# Tb927.7.190 (thimet oligopeptidase, putative), Trypanosoma brucei

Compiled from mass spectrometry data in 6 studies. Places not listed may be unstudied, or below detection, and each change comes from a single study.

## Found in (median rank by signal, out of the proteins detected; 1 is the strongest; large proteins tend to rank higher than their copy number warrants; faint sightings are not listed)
cultured cells  rank 700 of 3700 (4 studies, 100 to 1200)
bloodstream form  rank 800 of 3900 (1 study)

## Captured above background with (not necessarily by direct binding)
CARP3-BirA* proximity labelling vs control, in streptavidin pull-downs from Trypanosoma brucei bloodstream forms: 3.5-fold (n=3)
ALPH1-TurboID (endogenous) vs parental cells without TurboID, in streptavidin pull-downs from procyclic Trypanosoma brucei cells: quantified only in ALPH1 endogenous (n=2)